Triticum aestivum CAMPLR22A2D_LOCUS1524 (Cytochrome c oxidase subunit)

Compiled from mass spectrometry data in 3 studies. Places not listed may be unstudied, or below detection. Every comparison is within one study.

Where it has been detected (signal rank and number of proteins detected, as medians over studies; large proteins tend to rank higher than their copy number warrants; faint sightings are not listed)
leaf — no. 56 of 140 (1 study)
root — no. 970 of 6100 (1 study)
sourdough (microbial community with Triticum aestivum) — no. 1300 of 2500 (1 study)